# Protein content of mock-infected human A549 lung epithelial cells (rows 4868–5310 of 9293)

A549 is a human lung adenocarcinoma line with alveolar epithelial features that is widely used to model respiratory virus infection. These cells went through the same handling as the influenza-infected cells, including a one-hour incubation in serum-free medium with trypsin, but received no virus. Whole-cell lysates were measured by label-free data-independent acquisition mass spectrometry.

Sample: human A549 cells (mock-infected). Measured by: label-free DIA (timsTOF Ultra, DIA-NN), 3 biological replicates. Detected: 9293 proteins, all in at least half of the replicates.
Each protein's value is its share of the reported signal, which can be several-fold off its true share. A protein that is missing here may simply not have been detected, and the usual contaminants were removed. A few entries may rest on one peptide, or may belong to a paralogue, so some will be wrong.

PARP2 (Poly [ADP-ribose] polymerase 2): 20 ppm; TRIM32 (E3 ubiquitin-protein ligase TRIM32): 20 ppm; FBXO2 (F-box only protein 2): 20 ppm; MORC2 (ATPase MORC2): 20 ppm; ANAPC16 (Anaphase-promoting complex subunit 16): 20 ppm; FBLIM1 (Filamin-binding LIM protein 1): 20 ppm; ACAD11 (Acyl-CoA dehydrogenase family member 11): 20 ppm; ARSA (Arylsulfatase A): 20 ppm; ERAL1 (GTPase Era, mitochondrial): 20 ppm; CHCHD4 (Mitochondrial intermembrane space import and assembly protein 40): 20 ppm; RBM5 (RNA-binding protein 5): 20 ppm; EML3 (Echinoderm microtubule-associated protein-like 3): 20 ppm; UNG (Uracil-DNA glycosylase): 20 ppm; SNX15 (Sorting nexin-15): 20 ppm; AIDA (Axin interactor, dorsalization-associated protein): 20 ppm; OSTM1 (Osteopetrosis-associated transmembrane protein 1): 20 ppm; NUDT3 (Diphosphoinositol polyphosphate phosphohydrolase 1): 20 ppm; MFSD1 (Lysosomal dipeptide transporter MFSD1): 20 ppm; GPS2 (G protein pathway suppressor 2): 20 ppm; RAB22A (Ras-related protein Rab-22A): 20 ppm; PPIL2 (RING-type E3 ubiquitin-protein ligase PPIL2): 20 ppm; TERF2IP (Telomeric repeat-binding factor 2-interacting protein 1): 20 ppm; TTC5 (Tetratricopeptide repeat protein 5): 20 ppm; ENOSF1 (Mitochondrial enolase superfamily member 1): 20 ppm; TCP11L1 (T-complex protein 11-like protein 1): 20 ppm.
ERF (ETS domain-containing transcription factor ERF): 20 ppm; HSPA6 (Heat shock 70 kDa protein 6): 20 ppm; NDRG1 (Protein NDRG1): 20 ppm; TDRKH (Tudor and KH domain-containing protein): 20 ppm; GDA (Guanine deaminase): 20 ppm; OGFRL1 (Opioid growth factor receptor-like protein 1): 20 ppm; PHF23 (PHD finger protein 23): 20 ppm; RBMX2 (RNA-binding motif protein, X-linked 2): 20 ppm; ENTPD6 (Ectonucleoside triphosphate diphosphohydrolase 6): 20 ppm; USP36 (Ubiquitin carboxyl-terminal hydrolase 36): 20 ppm; INVS (Inversin): 20 ppm; TUBA3E (Tubulin alpha-3E chain): 20 ppm; LIMD1 (LIM domain-containing protein 1): 20 ppm; CBR4 (3-oxoacyl-[acyl-carrier-protein] reductase): 20 ppm; MTMR10 (Myotubularin-related protein 10): 20 ppm; SPARC (SPARC): 20 ppm; SCAMP5 (Secretory carrier-associated membrane protein 5): 20 ppm; TTI1 (TELO2-interacting protein 1 homolog): 20 ppm; RBM6 (RNA-binding protein 6): 20 ppm; VPS13D (Intermembrane lipid transfer protein VPS13D): 20 ppm; TTF2 (Transcription termination factor 2): 20 ppm; TTL (Tubulin--tyrosine ligase): 20 ppm; CASP6 (Caspase-6): 20 ppm; RAD18 (E3 ubiquitin-protein ligase RAD18): 20 ppm; SLC38A10 (Solute carrier family 38 member 10): 20 ppm.
ELP2 (Elongator complex protein 2): 20 ppm; HID1 (Protein HID1): 20 ppm; MPC1 (Mitochondrial pyruvate carrier 1): 20 ppm; WIPI2 (WD repeat domain phosphoinositide-interacting protein 2): 20 ppm; ACAD10 (Acyl-CoA dehydrogenase family member 10): 20 ppm; PAXBP1 (PAX3- and PAX7-binding protein 1): 20 ppm; UQCR11 (Cytochrome b-c1 complex subunit 10): 20 ppm; CCDC186 (Coiled-coil domain-containing protein 186): 20 ppm; BBC3 (Bcl-2-binding component 3, isoforms 1/2): 20 ppm; BAZ2A (Bromodomain adjacent to zinc finger domain protein 2A): 20 ppm; MTFP1 (Mitochondrial fission process protein 1): 20 ppm; WDR45B (WD repeat domain phosphoinositide-interacting protein 3): 20 ppm; ZWINT (Outer kinetochore KNL1 complex subunit ZWINT): 20 ppm; BAD (Bcl2-associated agonist of cell death): 20 ppm; C1GALT1C1 (C1GALT1-specific chaperone 1): 20 ppm; CRELD1 (Protein disulfide isomerase CRELD1): 20 ppm; SLC25A25 (Mitochondrial adenyl nucleotide antiporter SLC25A25): 20 ppm; HAUS4 (HAUS augmin-like complex subunit 4): 20 ppm; APAF1 (Apoptotic protease-activating factor 1): 20 ppm; MOCS3 (Adenylyltransferase and sulfurtransferase MOCS3): 20 ppm; PITHD1 (PITH domain-containing protein 1): 20 ppm; ARHGEF12 (Rho guanine nucleotide exchange factor 12): 20 ppm; ACYP2 (Acylphosphatase-2): 20 ppm; CLGN (Calmegin): 20 ppm; DPAGT1 (UDP-N-acetylglucosamine--dolichyl-phosphate N-acetylglucosaminephosphotransferase): 20 ppm.
TRAPPC8 (Trafficking protein particle complex subunit 8): 20 ppm; ACP6 (Lysophosphatidic acid phosphatase type 6): 20 ppm; SLC11A1 (Natural resistance-associated macrophage protein 1): 20 ppm; PRUNE1 (Exopolyphosphatase PRUNE1): 20 ppm; PTDSS2 (Phosphatidylserine synthase 2): 20 ppm; SNX11 (Sorting nexin-11): 20 ppm; CCDC102A (Coiled-coil domain-containing protein 102A): 20 ppm; PRICKLE2 (Prickle-like protein 2): 20 ppm; TIMELESS (Protein timeless homolog): 20 ppm; TAFAZZIN (Tafazzin): 20 ppm; TRAPPC13 (Trafficking protein particle complex subunit 13): 20 ppm; CARD19 (Caspase recruitment domain-containing protein 19): 20 ppm; GALC (Galactocerebrosidase): 20 ppm; SETD9 (SET domain-containing protein 9): 20 ppm; RRN3 (RNA polymerase I-specific transcription initiation factor RRN3): 20 ppm; ARRB1 (Beta-arrestin-1): 20 ppm; CALB2 (Calretinin): 20 ppm; COG3 (Conserved oligomeric Golgi complex subunit 3): 20 ppm; FOSL2 (Fos-related antigen 2): 20 ppm; CPEB2 (Cytoplasmic polyadenylation element-binding protein 2): 20 ppm; C6orf89 (Bombesin receptor-activated protein C6orf89): 20 ppm; ALG13 (UDP-N-acetylglucosamine transferase subunit ALG13): 20 ppm; TIMP1 (Metalloproteinase inhibitor 1): 20 ppm; AP1S2 (AP-1 complex subunit sigma-2): 20 ppm; L1RE1 (LINE-1 retrotransposable element ORF1 protein): 20 ppm.
BMPR1A (Bone morphogenetic protein receptor type-1A): 20 ppm; PIGX (GPI alpha-1,4-mannosyltransferase I, stabilizing subunit): 20 ppm; ISG20 (Interferon-stimulated gene 20 kDa protein): 20 ppm; PRSS23 (Serine protease 23): 20 ppm; PLEKHO2 (Pleckstrin homology domain-containing family O member 2): 20 ppm; CHDH (Choline dehydrogenase, mitochondrial): 19 ppm; USP33 (Ubiquitin carboxyl-terminal hydrolase 33): 19 ppm; UNC13B (Protein unc-13 homolog B): 19 ppm; MGAT2 (Alpha-1,6-mannosyl-glycoprotein 2-beta-N-acetylglucosaminyltransferase): 19 ppm; EBP (3-beta-hydroxysteroid-Delta(8),Delta(7)-isomerase): 19 ppm; ZNHIT6 (Box C/D snoRNA protein 1): 19 ppm; DOP1B (Protein DOP1B): 19 ppm; CCNDBP1 (Cyclin-D1-binding protein 1): 19 ppm; BST1 (ADP-ribosyl cyclase/cyclic ADP-ribose hydrolase 2): 19 ppm; INTS2 (Integrator complex subunit 2): 19 ppm; BRAP (BRCA1-associated protein): 19 ppm; CCDC12 (Coiled-coil domain-containing protein 12): 19 ppm; VPS41 (Vacuolar protein sorting-associated protein 41 homolog): 19 ppm; VMA12 (Vacuolar ATPase assembly protein VMA12): 19 ppm; CCDC90B (Coiled-coil domain-containing protein 90B, mitochondrial): 19 ppm; ZFYVE1 (Zinc finger FYVE domain-containing protein 1): 19 ppm; TMEM147 (BOS complex subunit TMEM147): 19 ppm; FAM98C (Protein FAM98C): 19 ppm; PIK3R4 (Phosphoinositide 3-kinase regulatory subunit 4): 19 ppm; RCCD1 (RCC1 domain-containing protein 1): 19 ppm.
EP300 (Histone acetyltransferase p300): 19 ppm; PARL (Presenilin-associated rhomboid-like protein, mitochondrial): 19 ppm; YES1 (Tyrosine-protein kinase Yes): 19 ppm; NCAPH2 (Condensin-2 complex subunit H2): 19 ppm; CCNC (Cyclin-C): 19 ppm; BCL7C (B-cell CLL/lymphoma 7 protein family member C): 19 ppm; PPP2R5A (Serine/threonine-protein phosphatase 2A 56 kDa regulatory subunit alpha isoform): 19 ppm; RARS2 (Probable arginine--tRNA ligase, mitochondrial): 19 ppm; CLCN3 (H(+)/Cl(-) exchange transporter 3): 19 ppm; PMS2 (Mismatch repair endonuclease PMS2): 19 ppm; MICAL3 ([F-actin]-monooxygenase MICAL3): 19 ppm; DTX3L (E3 ubiquitin-protein ligase DTX3L): 19 ppm; PNMA1 (Paraneoplastic antigen Ma1): 19 ppm; BCAR1 (Breast cancer anti-estrogen resistance protein 1): 19 ppm; WDR81 (WD repeat-containing protein 81): 19 ppm; TMEM181 (Transmembrane protein 181): 19 ppm; IFT81 (Intraflagellar transport protein 81 homolog): 19 ppm; NR2C2AP (Nuclear receptor 2C2-associated protein): 19 ppm; MRPS17 (Small ribosomal subunit protein uS17m): 19 ppm; ANKS3 (Ankyrin repeat and SAM domain-containing protein 3): 19 ppm; RBM45 (RNA-binding protein 45): 19 ppm; AFTPH (Aftiphilin): 19 ppm; SDHC (Succinate dehydrogenase cytochrome b560 subunit, mitochondrial): 19 ppm; PTEN (Phosphatidylinositol 3,4,5-trisphosphate 3-phosphatase and dual-specificity protein phosphatase PTEN): 19 ppm; FIS1 (Mitochondrial fission 1 protein): 19 ppm.
POP4 (Ribonuclease P protein subunit p29): 19 ppm; Mgu (Uroporphyrinogen-III synthase): 19 ppm; CYP4F12 (Cytochrome P450 4F12): 19 ppm; RIOX2 (Ribosomal oxygenase 2): 19 ppm; HIVEP1 (Zinc finger protein 40): 19 ppm; VTI1A (Vesicle transport through interaction with t-SNAREs homolog 1A): 19 ppm; FTSJ1 (tRNA (cytidine(32)/guanosine(34)-2'-O)-methyltransferase): 19 ppm; CCDC137 (Coiled-coil domain-containing protein 137): 19 ppm; BAG1 (BAG family molecular chaperone regulator 1): 19 ppm; NRBF2 (Nuclear receptor-binding factor 2): 19 ppm; SPTY2D1 (Protein SPT2 homolog): 19 ppm; SIL1 (Nucleotide exchange factor SIL1): 19 ppm; WDR19 (WD repeat-containing protein 19): 19 ppm; SUN1 (SUN domain-containing protein 1): 19 ppm; NRCAM (Neuronal cell adhesion molecule): 19 ppm; YIF1A (Protein YIF1A): 19 ppm; PDCD2L (Programmed cell death protein 2-like): 19 ppm; AGFG2 (Arf-GAP domain and FG repeat-containing protein 2): 19 ppm; TMEM19 (Transmembrane protein 19): 19 ppm; UBTD2 (Ubiquitin domain-containing protein 2): 19 ppm; HSD17B7 (3-keto-steroid reductase/17-beta-hydroxysteroid dehydrogenase 7): 19 ppm; KIFAP3 (Kinesin-associated protein 3): 19 ppm; PRIM1 (DNA primase small subunit): 19 ppm; FEM1B (Protein fem-1 homolog B): 19 ppm; MAGED1 (Melanoma-associated antigen D1): 19 ppm.
COMMD3 (COMM domain-containing protein 3): 19 ppm; TRIP6 (Thyroid receptor-interacting protein 6): 19 ppm; PSMG1 (Proteasome assembly chaperone 1): 19 ppm; TTI2 (TELO2-interacting protein 2): 19 ppm; LPGAT1 (Acyl-CoA:lysophosphatidylglycerol acyltransferase 1): 19 ppm; PSMB9 (Proteasome subunit beta type-9): 19 ppm; EXTL3 (Exostosin-like 3): 19 ppm; SLC30A9 (Proton-coupled zinc antiporter SLC30A9, mitochondrial): 19 ppm; TBL1X (F-box-like/WD repeat-containing protein TBL1X): 19 ppm; ISY1 (Pre-mRNA-splicing factor ISY1 homolog): 19 ppm; RAF1 (RAF proto-oncogene serine/threonine-protein kinase): 19 ppm; TEAD1 (Transcriptional enhancer factor TEF-1): 19 ppm; PANK2 (Pantothenate kinase 2, mitochondrial): 19 ppm; UBXN4 (UBX domain-containing protein 4): 19 ppm; INTS14 (Integrator complex subunit 14): 19 ppm; PYGM (Glycogen phosphorylase, muscle form): 19 ppm; SBNO1 (Protein strawberry notch homolog 1): 19 ppm; CASTOR2 (Cytosolic arginine sensor for mTORC1 subunit 2): 19 ppm; USP40 (Ubiquitin carboxyl-terminal hydrolase 40): 19 ppm; NUP42 (Nucleoporin NUP42): 19 ppm; TAP1 (Antigen peptide transporter 1): 19 ppm; USP4 (Ubiquitin carboxyl-terminal hydrolase 4): 19 ppm; NAT1 (Arylamine N-acetyltransferase 1): 19 ppm; UBXN6 (UBX domain-containing protein 6): 19 ppm; GPATCH4 (G patch domain-containing protein 4): 19 ppm.
EEPD1 (Endonuclease/exonuclease/phosphatase family domain-containing protein 1): 19 ppm; MAGI1 (Membrane-associated guanylate kinase, WW and PDZ domain-containing protein 1): 19 ppm; RAPGEF6 (Rap guanine nucleotide exchange factor 6): 19 ppm; KTI12 (Protein KTI12 homolog): 19 ppm; TTC33 (Tetratricopeptide repeat protein 33): 19 ppm; WWC1 (Protein KIBRA): 19 ppm; RINT1 (RAD50-interacting protein 1): 19 ppm; NCDN (Neurochondrin): 19 ppm; TNRC6C (Trinucleotide repeat-containing gene 6C protein): 19 ppm; MIS12 (Protein MIS12 homolog): 19 ppm; CANT1 (Soluble calcium-activated nucleotidase 1): 19 ppm; SMCR8 (Guanine nucleotide exchange protein SMCR8): 19 ppm; PRKD2 (Serine/threonine-protein kinase D2): 19 ppm; DAB2 (Disabled homolog 2): 19 ppm; METTL9 (Protein-L-histidine N-pros-methyltransferase): 19 ppm; MBNL2 (Muscleblind-like protein 2): 19 ppm; ITSN1 (Intersectin-1): 18 ppm; ATG13 (Autophagy-related protein 13): 18 ppm; KIAA1217 (Sickle tail protein homolog): 18 ppm; CEACAM6 (Cell adhesion molecule CEACAM6): 18 ppm; DSCC1 (Sister chromatid cohesion protein DCC1): 18 ppm; CRADD (Death domain-containing protein CRADD): 18 ppm; NHLRC3 (NHL repeat-containing protein 3): 18 ppm; SLC7A6 (Y+L amino acid transporter 2): 18 ppm; CEP350 (Centrosome-associated protein 350): 18 ppm.
BCL3 (B-cell lymphoma 3 protein): 18 ppm; TSPAN8 (Tetraspanin-8): 18 ppm; ETV6 (Transcription factor ETV6): 18 ppm; TSPAN14 (Tetraspanin-14): 18 ppm; LHPP (Phospholysine phosphohistidine inorganic pyrophosphate phosphatase): 18 ppm; TMEM51 (Transmembrane protein 51): 18 ppm; PLEKHG2 (Pleckstrin homology domain-containing family G member 2): 18 ppm; UBASH3A (Ubiquitin-associated and SH3 domain-containing protein A): 18 ppm; TAF7 (Transcription initiation factor TFIID subunit 7): 18 ppm; NR2C2 (Nuclear receptor subfamily 2 group C member 2): 18 ppm; DDX55 (ATP-dependent RNA helicase DDX55): 18 ppm; TAB1 (TGF-beta-activated kinase 1 and MAP3K7-binding protein 1): 18 ppm; NSUN4 (5-cytosine rRNA methyltransferase NSUN4): 18 ppm; TGIF1 (Homeobox protein TGIF1): 18 ppm; ATP9A (Probable phospholipid-transporting ATPase IIA): 18 ppm; VPS37C (Vacuolar protein sorting-associated protein 37C): 18 ppm; HDAC3 (Histone deacetylase 3): 18 ppm; TMEM165 (Putative divalent cation/proton antiporter TMEM165): 18 ppm; PAFAH1B2 (Platelet-activating factor acetylhydrolase IB subunit alpha2): 18 ppm; MPHOSPH8 (M-phase phosphoprotein 8): 18 ppm; TRAFD1 (TRAF-type zinc finger domain-containing protein 1): 18 ppm; DHX35 (Probable ATP-dependent RNA helicase DHX35): 18 ppm; TFIP11 (Tuftelin-interacting protein 11): 18 ppm; SH3BP5L (SH3 domain-binding protein 5-like): 18 ppm; CDK12 (Cyclin-dependent kinase 12): 18 ppm.
WDR83 (WD repeat domain-containing protein 83): 18 ppm; EMC6 (ER membrane protein complex subunit 6): 18 ppm; FRYL (Protein furry homolog-like): 18 ppm; MTMR1 (Phosphatidylinositol-3-phosphate phosphatase MTMR1): 18 ppm; CCDC117 (Coiled-coil domain-containing protein 117): 18 ppm; RAPGEF2 (Rap guanine nucleotide exchange factor 2): 18 ppm; TMBIM1 (Protein lifeguard 3): 18 ppm; LZTR1 (Leucine-zipper-like transcriptional regulator 1): 18 ppm; PLCB4 (1-phosphatidylinositol 4,5-bisphosphate phosphodiesterase beta-4): 18 ppm; EXPH5 (Exophilin-5): 18 ppm; CREBZF (CREB/ATF bZIP transcription factor): 18 ppm; NOL3 (Nucleolar protein 3): 18 ppm; NKAP (NF-kappa-B-activating protein): 18 ppm; TARBP2 (RISC-loading complex subunit TARBP2): 18 ppm; LENG8 (Leukocyte receptor cluster member 8): 18 ppm; SUPT7L (STAGA complex 65 subunit gamma): 18 ppm; PGM5 (Phosphoglucomutase-like protein 5): 18 ppm; ABT1 (Activator of basal transcription 1): 18 ppm; KIF14 (Kinesin-like protein KIF14): 18 ppm; SYNGR3 (Synaptogyrin-3): 18 ppm; PTK2B (Protein-tyrosine kinase 2-beta): 18 ppm; NUBPL (Iron-sulfur cluster transfer protein NUBPL): 18 ppm; FBXO21 (F-box only protein 21): 18 ppm; HERC5 (E3 ISG15--protein ligase HERC5): 18 ppm; ANAPC10 (Anaphase-promoting complex subunit 10): 18 ppm.
DTX2 (Probable E3 ubiquitin-protein ligase DTX2): 18 ppm; IL17RA (Interleukin-17 receptor A): 18 ppm; RTL8C (Retrotransposon Gag-like protein 8C): 18 ppm; RNF167 (E3 ubiquitin-protein ligase RNF167): 18 ppm; SELENOO (Protein adenylyltransferase SelO, mitochondrial): 18 ppm; WDR41 (WD repeat-containing protein 41): 18 ppm; PDXP (Chronophin): 18 ppm; FBXO4 (F-box only protein 4): 18 ppm; ERCC3 (General transcription and DNA repair factor IIH helicase/translocase subunit XPB): 18 ppm; GID8 (Glucose-induced degradation protein 8 homolog): 18 ppm; CHMP4C (Charged multivesicular body protein 4c): 18 ppm; DDX52 (Probable ATP-dependent RNA helicase DDX52): 18 ppm; MGLL (Monoglyceride lipase): 18 ppm; WAPL (Wings apart-like protein homolog): 18 ppm; CLASRP (CLK4-associating serine/arginine rich protein): 18 ppm; GRB10 (Growth factor receptor-bound protein 10): 18 ppm; TRPM4 (Transient receptor potential cation channel subfamily M member 4): 18 ppm; TBC1D10A (TBC1 domain family member 10A): 18 ppm; FCGBP (IgGFc-binding protein): 18 ppm; WASHC3 (WASH complex subunit 3): 18 ppm; ARHGEF18 (Rho guanine nucleotide exchange factor 18): 18 ppm; IRS1 (Insulin receptor substrate 1): 18 ppm; SURF2 (Surfeit locus protein 2): 18 ppm; TIMM10B (Mitochondrial import inner membrane translocase subunit Tim10 B): 18 ppm; SERPINB8 (Serpin B8): 18 ppm.
METTL26 (Methyltransferase-like 26): 18 ppm; SELENOF (Selenoprotein F): 18 ppm; DPYSL4 (Dihydropyrimidinase-related protein 4): 18 ppm; OTUD4 (OTU domain-containing protein 4): 18 ppm; SLU7 (Pre-mRNA-splicing factor SLU7): 18 ppm; SCAP (Sterol regulatory element-binding protein cleavage-activating protein): 18 ppm; SUZ12 (Polycomb protein SUZ12): 18 ppm; CHM (Rab proteins geranylgeranyltransferase component A 1): 18 ppm; CYTH2 (Cytohesin-2): 18 ppm; IGF1R (Insulin-like growth factor 1 receptor): 18 ppm; CRTC1 (CREB-regulated transcription coactivator 1): 18 ppm; PTPMT1 (Phosphatidylglycerophosphatase and protein-tyrosine phosphatase 1): 18 ppm; UCKL1 (Uridine-cytidine kinase-like 1): 18 ppm; SIRT1 (NAD-dependent protein deacetylase sirtuin-1): 18 ppm; PLEKHA2 (Pleckstrin homology domain-containing family A member 2): 18 ppm; ISCA2 (Iron-sulfur cluster assembly 2 homolog, mitochondrial): 18 ppm; ZFHX3 (Zinc finger homeobox protein 3): 18 ppm; RREB1 (Ras-responsive element-binding protein 1): 18 ppm; NRDE2 (Nuclear exosome regulator NRDE2): 18 ppm; USP16 (Ubiquitin carboxyl-terminal hydrolase 16): 18 ppm; MED15 (Mediator of RNA polymerase II transcription subunit 15): 18 ppm; MKNK1 (MAP kinase-interacting serine/threonine-protein kinase 1): 18 ppm; TDP2 (Tyrosyl-DNA phosphodiesterase 2): 18 ppm; PCMTD1 (Protein-L-isoaspartate O-methyltransferase domain-containing protein 1): 18 ppm; METTL8 (tRNA N(3)-cytidine methyltransferase METTL8, mitochondrial): 18 ppm.
SPC24 (Kinetochore protein Spc24): 18 ppm; PIKFYVE (1-phosphatidylinositol 3-phosphate 5-kinase): 18 ppm; ABCB10 (ATP-binding cassette sub-family B member 10, mitochondrial): 18 ppm; WDR89 (WD repeat-containing protein 89): 18 ppm; GBP2 (Guanylate-binding protein 2): 18 ppm; TBC1D7 (TBC1 domain family member 7): 18 ppm; TFE3 (Transcription factor E3): 18 ppm; SERPINE1 (Plasminogen activator inhibitor 1): 18 ppm; FARS2 (Phenylalanine--tRNA ligase, mitochondrial): 18 ppm; ZNF428 (Zinc finger protein 428): 18 ppm; TNK2 (Activated CDC42 kinase 1): 18 ppm; MFHAS1 (Malignant fibrous histiocytoma-amplified sequence 1): 18 ppm; ACTN3 (Alpha-actinin-3): 18 ppm; PHC3 (Polyhomeotic-like protein 3): 18 ppm; NOL12 (Nucleolar protein 12): 18 ppm; PRXL2B (Prostamide/prostaglandin F synthase): 18 ppm; CTSH (Pro-cathepsin H): 18 ppm; FKBP7 (Peptidyl-prolyl cis-trans isomerase FKBP7): 18 ppm; CDK5RAP2 (CDK5 regulatory subunit-associated protein 2): 18 ppm; SHCBP1 (SHC SH2 domain-binding protein 1): 18 ppm; GSE1 (Genetic suppressor element 1): 18 ppm; PLCH1 (1-phosphatidylinositol 4,5-bisphosphate phosphodiesterase eta-1): 18 ppm; APOBEC3B (DNA dC->dU-editing enzyme APOBEC-3B): 18 ppm; SNX33 (Sorting nexin-33): 18 ppm; NSUN5 (28S rRNA (cytosine-C(5))-methyltransferase): 18 ppm.
ITFG1 (T-cell immunomodulatory protein): 18 ppm; NAGPA (N-acetylglucosamine-1-phosphodiester alpha-N-acetylglucosaminidase): 18 ppm; PIP4P1 (Type 1 phosphatidylinositol 4,5-bisphosphate 4-phosphatase): 18 ppm; DPYD (Dihydropyrimidine dehydrogenase [NADP(+)]): 18 ppm; HSCB (Iron-sulfur cluster co-chaperone protein HscB): 17 ppm; CCNL1 (Cyclin-L1): 17 ppm; KCTD15 (BTB/POZ domain-containing protein KCTD15): 17 ppm; SYTL4 (Synaptotagmin-like protein 4): 17 ppm; BET1L (BET1-like protein): 17 ppm; ZC3H7A (Zinc finger CCCH domain-containing protein 7A): 17 ppm; CTIF (CBP80/20-dependent translation initiation factor): 17 ppm; HERC2 (E3 ubiquitin-protein ligase HERC2): 17 ppm; GALT (Galactose-1-phosphate uridylyltransferase): 17 ppm; FBXO6 (F-box only protein 6): 17 ppm; ELP4 (Elongator complex protein 4): 17 ppm; KHNYN (Protein KHNYN): 17 ppm; MEF2D (Myocyte-specific enhancer factor 2D): 17 ppm; FARP1 (FERM, ARHGEF and pleckstrin domain-containing protein 1): 17 ppm; ATP8B1 (Phospholipid-transporting ATPase IC): 17 ppm; AP4B1 (AP-4 complex subunit beta-1): 17 ppm; CPNE2 (Copine-2): 17 ppm; AS3MT (Arsenite methyltransferase): 17 ppm; CNIH4 (Protein cornichon homolog 4): 17 ppm; SEC14L2 (SEC14-like protein 2): 17 ppm; WASHC2A (WASH complex subunit 2A): 17 ppm.
NAV2 (Neuron navigator 2): 17 ppm; TRAPPC9 (Trafficking protein particle complex subunit 9): 17 ppm; BRF1 (Transcription factor IIIB 90 kDa subunit): 17 ppm; CLN5 (Bis(monoacylglycero)phosphate synthase CLN5): 17 ppm; DNASE1 (Deoxyribonuclease-1): 17 ppm; UXS1 (UDP-glucuronic acid decarboxylase 1): 17 ppm; FCGRT (IgG receptor FcRn large subunit p51): 17 ppm; ACTR6 (Actin-related protein 6): 17 ppm; DZIP1 (Cilium assembly protein DZIP1): 17 ppm; GPAA1 (GPI-anchor transamidase component GPAA1): 17 ppm; TTC7A (Tetratricopeptide repeat protein 7A): 17 ppm; MTMR2 (Phosphatidylinositol-3,5-bisphosphate 3-phosphatase MTMR2): 17 ppm; SCRN3 (Secernin-3): 17 ppm; PAN3 (PAN2-PAN3 deadenylation complex subunit PAN3): 17 ppm; NDE1 (Nuclear distribution protein nudE homolog 1): 17 ppm; RFX5 (DNA-binding protein RFX5): 17 ppm; TNFAIP8 (Tumor necrosis factor alpha-induced protein 8): 17 ppm; CHPF2 (Chondroitin sulfate glucuronyltransferase): 17 ppm; PLPP3 (Phospholipid phosphatase 3): 17 ppm; CXCL5 (C-X-C motif chemokine 5): 17 ppm; MTCL2 (Microtubule cross-linking factor 2): 17 ppm; EPG5 (Ectopic P granules protein 5 homolog): 17 ppm; CYP1B1 (Cytochrome P450 1B1): 17 ppm; AMFR (E3 ubiquitin-protein ligase AMFR): 17 ppm; FLVCR1 (Choline/ethanolamine transporter FLVCR1): 17 ppm.
TASOR2 (Protein TASOR 2): 17 ppm; MED17 (Mediator of RNA polymerase II transcription subunit 17): 17 ppm; NEIL2 (Endonuclease 8-like 2): 17 ppm; IBTK (Inhibitor of Bruton tyrosine kinase): 17 ppm; PDK2 ([Pyruvate dehydrogenase (acetyl-transferring)] kinase isozyme 2, mitochondrial): 17 ppm; UQCC6 (Ubiquinol-cytochrome c reductase complex assembly factor 6): 17 ppm; KRT20 (Keratin, type I cytoskeletal 20): 17 ppm; MED13 (Mediator of RNA polymerase II transcription subunit 13): 17 ppm; N4BP2 (NEDD4-binding protein 2): 17 ppm; ALS2 (Alsin): 17 ppm; ZZZ3 (ZZ-type zinc finger-containing protein 3): 17 ppm; VLDLR (Very low-density lipoprotein receptor): 17 ppm; MRGBP (MRG/MORF4L-binding protein): 17 ppm; OSBPL3 (Oxysterol-binding protein-related protein 3): 17 ppm; ANKRD17 (Ankyrin repeat domain-containing protein 17): 17 ppm; WIZ (Protein Wiz): 17 ppm; NBEAL2 (Neurobeachin-like protein 2): 17 ppm; ITPKA (Inositol-trisphosphate 3-kinase A): 17 ppm; PTPRM (Receptor-type tyrosine-protein phosphatase mu): 17 ppm; ZNF593 (Zinc finger protein 593): 17 ppm; MEN1 (Menin): 17 ppm; WFIKKN2 (WAP, Kazal, immunoglobulin, Kunitz and NTR domain-containing protein 2): 17 ppm; GABARAPL2 (Gamma-aminobutyric acid receptor-associated protein-like 2): 17 ppm; LIN9 (Protein lin-9 homolog): 17 ppm; HPS5 (BLOC-2 complex member HPS5): 17 ppm.
URGCP (Up-regulator of cell proliferation): 17 ppm; PTPRA (Receptor-type tyrosine-protein phosphatase alpha): 17 ppm; RNF13 (E3 ubiquitin-protein ligase RNF13): 17 ppm; CIR1 (Corepressor interacting with RBPJ 1): 17 ppm; COL23A1 (Collagen alpha-1(XXIII) chain): 17 ppm; SGF29 (SAGA-associated factor 29): 17 ppm; C14orf119 (Uncharacterized protein C14orf119): 17 ppm; R3HDM4 (R3H domain-containing protein 4): 17 ppm; HTRA2 (Serine protease HTRA2, mitochondrial): 17 ppm; ZDHHC7 (Palmitoyltransferase ZDHHC7): 17 ppm; GLT8D1 (Glycosyltransferase 8 domain-containing protein 1): 17 ppm; ANTXR1 (Anthrax toxin receptor 1): 17 ppm; RNF135 (E3 ubiquitin-protein ligase RNF135): 17 ppm; HGD (Homogentisate 1,2-dioxygenase): 17 ppm; POLR2K (DNA-directed RNA polymerases I, II, and III subunit RPABC4): 17 ppm; CDC42BPA (Serine/threonine-protein kinase MRCK alpha): 17 ppm; ELOA (Elongin-A): 17 ppm; AP3M2 (AP-3 complex subunit mu-2): 17 ppm.